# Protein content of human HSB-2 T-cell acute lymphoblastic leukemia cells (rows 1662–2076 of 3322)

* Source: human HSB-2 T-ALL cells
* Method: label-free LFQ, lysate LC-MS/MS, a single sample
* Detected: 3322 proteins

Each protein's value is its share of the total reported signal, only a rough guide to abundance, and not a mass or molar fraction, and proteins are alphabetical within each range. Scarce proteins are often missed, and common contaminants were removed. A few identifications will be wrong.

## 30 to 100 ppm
Alpha- and gamma-adaptin-binding protein p34 (AAGAB); Angio-associated migratory cell protein (AAMP); L-aminoadipate-semialdehyde dehydrogenase-phosphopantetheinyl transferase (AASDHPPT); Abl interactor 1 (ABI1); 3-ketoacyl-CoA thiolase, peroxisomal (ACAA1); Acetyl-CoA carboxylase 1 (ACACA/ACACB); Complex I assembly factor ACAD9, mitochondrial (ACAD9); Peroxisomal acyl-coenzyme A oxidase 1 (ACOX1); Medium-chain acyl-CoA ligase ACSF2, mitochondrial (ACSF2); Mitochondrial inner membrane m-AAA protease component AFG3L2 (AFG3L2/ANK2); GTP:AMP phosphotransferase AK3, mitochondrial (AK3); Delta-aminolevulinic acid dehydratase (ALAD); Succinate-semialdehyde dehydrogenase, mitochondrial (ALDH5A1); Ankyrin repeat and LEM domain-containing protein 2 (ANKLE2); AP-3 complex subunit beta-1 (AP3B1/AP3B2); AP-3 complex subunit delta-1 (AP3D1).
RNA helicase aquarius (AQR); ADP-ribosylation factor 5 (ARF5); Arfaptin-1 (ARFIP1); Rho guanine nucleotide exchange factor 7 (ARHGEF7); AT-rich interactive domain-containing protein 2 (ARID2); E3 ubiquitin-protein ligase ARIH1 (ARIH1); ADP-ribosylation factor-like protein 3 (ARL3); ADP-ribosylation factor-like protein 8A (ARL8A); Damage-control phosphatase ARMT1 (ARMT1); Actin-related protein 2/3 complex subunit 1A (ARPC1A); Probable bifunctional dTTP/UTP pyrophosphatase/methyltransferase protein (ASMTL); V-type proton ATPase subunit D (ATP6V1D); Branched-chain-amino-acid aminotransferase, mitochondrial (BCAT2); Ribosome biogenesis protein BOP1 (BOP1); Carbonic anhydrase-related protein (CA8); Histone-arginine methyltransferase CARM1 (CARM1).
Caspase-2 (CASP2); E3 ubiquitin-protein ligase CBL (CBL); CD59 glycoprotein (CD59); CD81 antigen (CD81); Pre-mRNA-processing factor 17 (CDC40); CDC42 small effector protein 2 (CDC42SE2); Parafibromin (CDC73); Cyclin-dependent kinase 5 (CDK5); Chromatin assembly factor 1 subunit B (CHAF1B); Protein cholesin (CHLSN); Charged multivesicular body protein 4a (CHMP4A); Charged multivesicular body protein 5 (CHMP5); Probable cytosolic iron-sulfur protein assembly protein CIAO1 (CIAO1); CLIP-associating protein 1 (CLASP1); CLIP-associating protein 2 (CLASP2); Clustered mitochondria protein homolog (CLUH/PCDHAC2).
CCR4-NOT transcription complex subunit 9 (CNOT9); 2',3'-cyclic-nucleotide 3'-phosphodiesterase (CNP); Protein canopy homolog 3 (CNPY3); Coronin-1B (CORO1B); Cleavage stimulation factor subunit 3 (CSTF3); Transcriptional repressor CTCF (CTCF/CTCFL); Cullin-2 (CUL2); Cullin-5 (CUL5); Protein CutA (CUTA); Cytochrome b5 (CYB5A); Dolichyl-diphosphooligosaccharide--protein glycosyltransferase subunit DAD1 (DAD1); Death domain-associated protein 6 (DAXX); Lariat debranching enzyme (DBR1); DDB1- and CUL4-associated factor 1 (DCAF1); m7GpppX diphosphatase (DCPS); L-xylulose reductase (DCXR).
Dynein axonemal assembly factor 5 (DNAAF5); DnaJ homolog subfamily C member 2 (DNAJC2); DnaJ homolog subfamily C member 3 (DNAJC3); Zinc finger protein ubi-d4 (DPF2/DPF1/KAT6B); Protein Dr1 (DR1); Ethylmalonyl-CoA decarboxylase (ECHDC1); Enoyl-CoA delta isomerase 2 (ECI2); Translation initiation factor eIF2B subunit alpha (EIF2B1); Elongator complex protein 1 (ELP1); Transcription and mRNA export factor ENY2 (ENY2); Exosome complex component 10 (EXOSC10); Exosome complex component MTR3 (EXOSC6); Exosome complex component RRP42 (EXOSC7); FAS-associated factor 1 (FAF1); Protein FAM136A (FAM136A); Protein FAM162A (FAM162A).
pre-rRNA 2'-O-ribose RNA methyltransferase FTSJ3 (FTSJ3); Galactokinase (GALK1); Glutamate--cysteine ligase regulatory subunit (GCLM); Gem-associated protein 5 (GEMIN5); Gamma-glutamylcyclotransferase (GGCT); GTPase IMAP family member 1 (GIMAP1); GTPase IMAP family member 7 (GIMAP7); ARF GTPase-activating protein GIT1 (GIT1); Golgi-associated plant pathogenesis-related protein 1 (GLIPR2); Glutaredoxin-related protein 5, mitochondrial (GLRX5); Cytokine-like nuclear factor N-PAC (GLYR1); GDP-mannose 4,6 dehydratase (GMDS); GMP reductase 2 (GMPR2); Glucosamine-6-phosphate deaminase 1 (GNPDA1); Transcription initiation factor IIB (GTF2B); General transcription factor IIF subunit 2 (GTF2F2).
General transcription factor 3C polypeptide 4 (GTF3C4); Hydroxyacylglutathione hydrolase, mitochondrial (HAGH); HBS1-like protein (HBS1L); Protein HEXIM1 (HEXIM1); Signal peptide peptidase (HM13); Hydroxysteroid dehydrogenase-like protein 2 (HSDL2); Heat shock 70 kDa protein 14 (HSPA14); Heat shock protein beta-1 (HSPB1); Huntingtin-interacting protein K (HYPK); Isocitrate dehydrogenase [NAD] subunit gamma, mitochondrial (IDH3G); Immunoglobulin-binding protein 1 (IGBP1); Inosine-5'-monophosphate dehydrogenase 1 (IMPDH1); Inverted formin-2 (INF2); Isochorismatase domain-containing protein 2 (ISOC2); IST1 homolog (IST1); Kinesin-like protein KIF22 (KIF22).
Chromosome-associated kinesin KIF4A (KIF4A/KIF4B/KIF6); Kynurenine--oxoglutarate transaminase 3 (KYAT3); RNA polymerase-associated protein LEO1 (LEO1); Acyl-protein thioesterase 1 (LYPLA1); Leucine zipper transcription factor-like protein 1 (LZTFL1); Mitogen-activated protein kinase kinase kinase kinase 4 (MAP4K4); Microtubule-associated protein RP/EB family member 2 (MAPRE2); Mini-chromosome maintenance complex-binding protein (MCMBP); Protein MEMO1 (MEMO1); Methylated-DNA--protein-cysteine methyltransferase (MGMT); Glutathione S-transferase 3, mitochondrial (MGST3); MMS19 nucleotide excision repair protein homolog (MMS19); Large ribosomal subunit protein uL1m (MRPL1); Large ribosomal subunit protein uL15m (MRPL15); Large ribosomal subunit protein uL4m (MRPL4); Small ribosomal subunit protein uS7m (MRPS7).
Marginal zone B- and B1-cell-specific protein (MZB1); NADH dehydrogenase [ubiquinone] 1 alpha subcomplex subunit 13 (NDUFA13); NADH dehydrogenase [ubiquinone] iron-sulfur protein 8, mitochondrial (NDUFS8); Adaptin ear-binding coat-associated protein 2 (NECAP2); Serine/threonine-protein kinase Nek9 (NEK9/MACROH2A2); Negative elongation factor A (NELFA); Nuclear factor NF-kappa-B p105 subunit (NFKB1); 60S ribosome subunit biogenesis protein NIP7 homolog (NIP7); Omega-amidase NIT2 (NIT2); Nuclear protein localization protein 4 homolog (NPLOC4); N-terminal Xaa-Pro-Lys N-methyltransferase 1 (NTMT1); Diphosphoinositol polyphosphate phosphohydrolase 1 (NUDT3); Nucleoporin NUP188 (NUP188); Nucleoporin NUP35 (NUP35); Nucleoporin Nup43 (NUP43); Nuclear pore glycoprotein p62 (NUP62).
Nuclear pore complex protein Nup85 (NUP85); Nuclear pore complex protein Nup88 (NUP88); Nucleolar and spindle-associated protein 1 (NUSAP1); OCIA domain-containing protein 2 (OCIAD2); Protein O-GlcNAcase (OGA); Opioid growth factor receptor (OGFR); tRNA N6-adenosine threonylcarbamoyltransferase (OSGEP); Osteoclast-stimulating factor 1 (OSTF1); Polyadenylate-binding protein-interacting protein 2 (PAIP2); Poly(A) polymerase alpha (PAPOLA/PAPOLB); Pericentriolar material 1 protein (PCM1); Choline-phosphate cytidylyltransferase A (PCYT1A/PCYT1B); Phosducin-like protein 3 (PDCL3); Sister chromatid cohesion protein PDS5 homolog B (PDS5B); Pyridoxal kinase (PDXK); Proline-, glutamic acid- and leucine-rich protein 1 (PELP1).
Prefoldin subunit 4 (PFDN4); Membrane-associated progesterone receptor component 1 (PGRMC1); Phosphatidylinositol 5-phosphate 4-kinase type-2 alpha (PIP4K2A); PITH domain-containing protein 1 (PITHD1); Phosphomevalonate kinase (PMVK); Pogo transposable element with ZNF domain (POGZ); DNA polymerase delta subunit 2 (POLD2); DNA-directed RNA polymerases I and III subunit RPAC1 (POLR1C); DNA-directed RNA polymerases I, II, and III subunit RPABC1 (POLR2E); Proteasome maturation protein (POMP); Peptidyl-prolyl cis-trans isomerase G (PPIG); Protein phosphatase methylesterase 1 (PPME1); Calcineurin subunit B type 1 (PPP3R1); Serine/threonine-protein phosphatase 4 catalytic subunit (PPP4C); Serine/threonine-protein phosphatase 4 regulatory subunit 3A (PPP4R3A); Polyglutamine-binding protein 1 (PQBP1).
cAMP-dependent protein kinase catalytic subunit alpha (PRKACA/PRKACG); Interferon-inducible double-stranded RNA-dependent protein kinase activator A (PRKRA); Pre-mRNA-splicing factor 38A (PRPF38A); Proteasome inhibitor PI31 subunit (PSMF1); Proteasome assembly chaperone 2 (PSMG2); Tyrosine-protein phosphatase non-receptor type 11 (PTPN11); Transcriptional activator protein Pur-alpha (PURA); Periodic tryptophan protein 1 homolog (PWP1); Apoptosis-associated speck-like protein containing a CARD (PYCARD); Dihydropteridine reductase (QDPR); Ras-related protein Rab-10 (RAB10); Ras-related protein Rab-18 (RAB18); Ras-related protein Rab-35 (RAB35); Ras-related protein Rab-8A (RAB8A); UV excision repair protein RAD23 homolog A (RAD23A); Ran-binding protein 9 (RANBP9).
Serine hydrolase RBBP9 (RBBP9); Pre-mRNA-splicing factor RBM22 (RBM22); Reticulocalbin-1 (RCN1); REST corepressor 1 (RCOR1); Retinol dehydrogenase 11 (RDH11); Transcription factor p65 (RELA); Chaperone Ric-8A (RIC8A); Telomere-associated protein RIF1 (RIF1); E3 ubiquitin-protein ligase RING2 (RNF2); mRNA cap guanine-N(7) methyltransferase (RNMT); Regulation of nuclear pre-mRNA domain-containing protein 2 (RPRD2); Ras suppressor protein 1 (RSU1); RUN and FYVE domain-containing protein 1 (RUFY1/RUFY2); Histone deacetylase complex subunit SAP18 (SAP18); Secretory carrier-associated membrane protein 3 (SCAMP3); Protein transport protein Sec16A (SEC16A).
Semaphorin-4D (SEMA4D); Selenide, water dikinase 2 (SEPHS2); Endophilin-B1 (SH3GLB1); Solute carrier family 12 member 6 (SLC12A6/SLC12A4); Monocarboxylate transporter 4 (SLC16A3); Neutral amino acid transporter B(0) (SLC1A5); Tricarboxylate transport protein, mitochondrial (SLC25A1); Solute carrier family 2, facilitated glucose transporter member 1 (SLC2A1); SWI/SNF-related matrix-associated actin-dependent regulator of chromatin subfamily A containing DEAD/H box 1 (SMARCAD1); Synaptosomal-associated protein 23 (SNAP23); Sorting nexin-2 (SNX2); C-Jun-amino-terminal kinase-interacting protein 4 (SPAG9/MAPK8IP3); Splicing regulatory glutamine/lysine-rich protein 1 (SREK1); Signal transducing adapter molecule 1 (STAM); Striatin (STRN); Polycomb protein SUZ12 (SUZ12).
Nesprin-2 (SYNE2); Antigen peptide transporter 1 (TAP1); Tubulin-specific chaperone D (TBCD); FAST kinase domain-containing protein 4 (TBRG4); THO complex subunit 3 (THOC3); THO complex subunit 6 (THOC6); Mitochondrial import inner membrane translocase subunit Tim10 (TIMM10); Transducin-like enhancer protein 3 (TLE3/TLE2); Transmembrane 9 superfamily member 3 (TM9SF3); Trafficking protein particle complex subunit 3 (TRAPPC3); Transcription intermediary factor 1-alpha (TRIM24); E3 ubiquitin-protein ligase TRIP12 (TRIP12); tRNA (adenine(58)-N(1))-methyltransferase non-catalytic subunit TRM6 (TRMT6); Tubulin beta-4A chain (TUBB4A); Ubiquitin-associated protein 2 (UBAP2); Ubiquitin-conjugating enzyme E2 S (UBE2S).
Ubiquitin-protein ligase E3A (UBE3A); UBX domain-containing protein 1 (UBXN1); Uridine-cytidine kinase 2 (UCK2); Ubiquitin carboxyl-terminal hydrolase 15 (USP15); Vacuolar protein sorting-associated protein 26B (VPS26B); Vacuolar protein sorting-associated protein 4A (VPS4A); Wings apart-like protein homolog (WAPL); Actin-binding protein WASF2 (WASF2); WD repeat-containing protein 36 (WDR36); Pre-mRNA-splicing regulator WTAP (WTAP); Zinc finger CCCH domain-containing protein 11A (ZC3H11A); Zinc finger CCCH domain-containing protein 14 (ZC3H14); Zinc finger CCCH domain-containing protein 18 (ZC3H18).

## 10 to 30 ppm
Adipose-secreted signaling protein (ADISSP); Arf-GAP domain and FG repeat-containing protein 1 (AGFG1); Ankyrin repeat and KH domain-containing protein 1 (ANKHD1); Rho GTPase-activating protein 30 (ARHGAP30/ARHGAP32/ARHGAP31); Rho GTPase-activating protein 4 (ARHGAP4); ADP-ribosylation factor-like protein 1 (ARL1); ADP-ribosylation factor-like protein 6-interacting protein 4 (ARL6IP4); Actin-related protein 2/3 complex subunit 5-like protein (ARPC5L); Outer mitochondrial transmembrane helix translocase (ATAD1); Ubiquitin-like-conjugating enzyme ATG3 (ATG3); ATP synthase subunit epsilon-like protein, mitochondrial (ATP5F1EP2/ATP5F1E); V-type proton ATPase subunit E 1 (ATP6V1E1/ATP6V1E2); RecQ-like DNA helicase BLM (BLM); Protein BRICK1 (BRK1); Ester hydrolase C11orf54 (C11orf54).
Calcium/calmodulin-dependent protein kinase type II subunit gamma (CAMK2G); Coiled-coil domain-containing protein 12 (CCDC12); SLAM family member 5 (CD84); CDKN2A-interacting protein (CDKN2AIP); Centromere protein F (CENPF); Chromodomain-helicase-DNA-binding protein 3 (CHD3); Clathrin light chain B (CLTB); N-acylneuraminate cytidylyltransferase (CMAS); COP9 signalosome complex subunit 7b (COPS7B); Serine/threonine-protein phosphatase CPPED1 (CPPED1); Cleavage stimulation factor subunit 2 (CSTF2); Lysosomal protective protein (CTSA); CWF19-like protein 1 (CWF19L1); DDB1- and CUL4-associated factor 13 (DCAF13); Deoxycytidylate deaminase (DCTD).
Dynactin subunit 4 (DCTN4); DCN1-like protein 1 (DCUN1D1); Probable ATP-dependent RNA helicase DDX20 (DDX20); ATP-dependent RNA helicase DDX24 (DDX24); Probable ATP-dependent RNA helicase DDX41 (DDX41); 7-dehydrocholesterol reductase (DHCR7); Dihydrofolate reductase (DHFR/DHFR2); DnaJ homolog subfamily A member 3, mitochondrial (DNAJA3); Aspartyl aminopeptidase (DNPEP); Dolichol-phosphate mannosyltransferase subunit 1 (DPM1); Protein dpy-30 homolog (DPY30); Translation initiation factor eIF2B subunit gamma (EIF2B3); Eukaryotic translation initiation factor 3 subunit J (EIF3J); Exosome complex component RRP46 (EXOSC5); FK506-binding protein 15 (FKBP15).
Peptidyl-prolyl cis-trans isomerase FKBP8 (FKBP8); FLYWCH family member 2 (FLYWCH2/FLYWCH1); Ferritin heavy chain (FTH1); Guanidinoacetate N-methyltransferase (GAMT); GTPase-activating protein and VPS9 domain-containing protein 1 (GAPVD1); Glutaryl-CoA dehydrogenase, mitochondrial (GCDH); Glutamate--cysteine ligase catalytic subunit (GCLC); Glucose-induced degradation protein 8 homolog (GID8); GTPase IMAP family member 4 (GIMAP4); Beta-galactosidase (GLB1/GLB1L); Glucosamine 6-phosphate N-acetyltransferase (GNPNAT1); Haloacid dehalogenase-like hydrolase domain-containing 5 (HDHD5); Beta-hexosaminidase subunit beta (HEXB); Zinc finger protein Helios (IKZF2/IKZF4); Immunity-related GTPase family Q protein (IRGQ).
Isochorismatase domain-containing protein 1 (ISOC1); Kinesin-like protein KIF15 (KIF15); Protein KRI1 homolog (KRI1); Ragulator complex protein LAMTOR3 (LAMTOR3); Ragulator complex protein LAMTOR5 (LAMTOR5); Ribosomal biogenesis protein LAS1L (LAS1L); Leucyl-cystinyl aminopeptidase (LNPEP); Protein LSM12 (LSM12); Microtubule-associated protein 1A (MAP1A); Mitochondrial fission factor (MFF); Methylmalonyl-CoA mutase, mitochondrial (MMUT); MORF4 family-associated protein 1 (MRFAP1); Large ribosomal subunit protein mL39 (MRPL39); Large ribosomal subunit protein mL46 (MRPL46); Small ribosomal subunit protein mS27 (MRPS27).
Small ribosomal subunit protein mS34 (MRPS34); Myelin expression factor 2 (MYEF2); Gamma-soluble NSF attachment protein (NAPG); NAD(P)H-hydrate epimerase (NAXE); SH2/SH3 adapter protein NCK1 (NCK1); NADH dehydrogenase [ubiquinone] 1 alpha subcomplex subunit 12 (NDUFA12); NADH dehydrogenase [ubiquinone] 1 alpha subcomplex subunit 3 (NDUFA3); NADH dehydrogenase [ubiquinone] 1 beta subcomplex subunit 4 (NDUFB4); Serine/threonine-protein kinase Nek7 (NEK7/NEK6); Negative elongation factor C/D (NELFCD); Negative elongation factor E (NELFE); NIF3-like protein 1 (NIF3L1); H/ACA ribonucleoprotein complex subunit 3 (NOP10); Ribosyldihydronicotinamide dehydrogenase [quinone] (NQO2); Sterol-4-alpha-carboxylate 3-dehydrogenase, decarboxylating (NSDHL).
Cytosolic purine 5'-nucleotidase (NT5C2); Nuclear ubiquitous casein and cyclin-dependent kinase substrate 1 (NUCKS1); Nucleoporin Nup37 (NUP37); OCIA domain-containing protein 1 (OCIAD1); RNA polymerase II-associated factor 1 homolog (PAF1); Phosphoenolpyruvate carboxykinase [GTP], mitochondrial (PCK2/PCK1); Protein RRP5 homolog (PDCD11); [Pyruvate dehydrogenase [acetyl-transferring]]-phosphatase 1, mitochondrial (PDP1); Chronophin (PDXP); Prefoldin subunit 6 (PFDN6); Glycerol-3-phosphate phosphatase (PGP); Phosphatidylinositol 3-kinase regulatory subunit alpha (PIK3R1/PIK3R3); Polymerase delta-interacting protein 2 (POLDIP2); DNA polymerase epsilon catalytic subunit A (POLE); DNA-directed RNA polymerase II subunit RPB3 (POLR2C).
Peptidyl-prolyl cis-trans isomerase-like 4 (PPIL4); Protein phosphatase 1F (PPM1F); PSME3-interacting protein (PSME3IP1); Small ribosomal subunit protein mS39 (PTCD3); Protein-tyrosine kinase 2-beta (PTK2B); Pumilio homolog 3 (PUM3); Periodic tryptophan protein 2 homolog (PWP2); Pyrroline-5-carboxylate reductase 2 (PYCR2); Transcriptional regulator QRICH1 (QRICH1); Ras-related protein Rab-27A (RAB27A); Rab3 GTPase-activating protein catalytic subunit (RAB3GAP1); Rab3 GTPase-activating protein non-catalytic subunit (RAB3GAP2); Ras-related protein Ral-A (RALA); Replication factor C subunit 1 (RFC1); RNA polymerase II-associated protein 3 (RPAP3).
Ribosomal protein eS27-like (RPS27L); U3 small nucleolar RNA-interacting protein 2 (RRP9); Arginine/serine-rich coiled-coil protein 2 (RSRC2); Runt-related transcription factor 3 (RUNX3); Saccharopine dehydrogenase-like oxidoreductase (SCCPDH); Signal peptidase complex catalytic subunit SEC11A (SEC11A); Protein transport protein Sec24D (SEC24D); Protein transport protein Sec61 subunit beta (SEC61B); Sideroflexin-3 (SFXN3); Signal peptidase complex subunit 3 (SPCS3); Serine/threonine-protein kinase 24 (STK24); Synaptophysin-like protein 1 (SYPL1); Serine/threonine-protein kinase TAO3 (TAOK3); THO complex subunit 1 (THOC1); THO complex subunit 5 (THOC5).
Cytotoxic granule associated RNA binding protein TIA1 (TIA1); Triokinase/FMN cyclase (TKFC); Transmembrane 9 superfamily member 4 (TM9SF4); Translation machinery-associated protein 16 (TMA16); Transmembrane emp24 domain-containing protein 2 (TMED2); Transmembrane protein 43 (TMEM43); TRAF2 and NCK-interacting protein kinase (TNIK); E3 ubiquitin-protein ligase TRIM33 (TRIM33); Pachytene checkpoint protein 2 homolog (TRIP13); Tumor susceptibility gene 101 protein (TSG101); Ubiquitin-conjugating enzyme E2 C (UBE2C); Ubiquitin-like protein 5 (UBL5); Ubiquilin-2 (UBQLN2); UBX domain-containing protein 7 (UBXN7); Uroporphyrinogen decarboxylase (UROD).
Vesicle-associated membrane protein-associated protein B/C (VAPB); Vacuolar protein sorting-associated protein 16 homolog (VPS16); Vacuolar protein sorting-associated protein 28 homolog (VPS28); WD repeat-containing protein 18 (WDR18); WD repeat-containing protein 75 (WDR75); Serine/threonine-protein kinase WNK1 (WNK1/WNK4); Synaptobrevin homolog YKT6 (YKT6); Zinc finger MYM-type protein 3 (ZMYM3); Zinc finger protein 428 (ZNF428); Zinc finger protein 706 (ZNF706); Zinc finger protein ZPR1 (ZPR1); Centromere/kinetochore protein zw10 homolog (ZW10).